# Neurospora crassa Replication protein A-2 (rpa-2)

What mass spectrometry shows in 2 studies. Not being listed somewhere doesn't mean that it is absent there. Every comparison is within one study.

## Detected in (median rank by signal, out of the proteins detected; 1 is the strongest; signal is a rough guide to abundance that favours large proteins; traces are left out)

* conidia [#1300 of 3600 (1 study)]
* mycelium [#2200 of 3600 (1 study)]
* cultured cells [#2300 of 3600 (1 study)]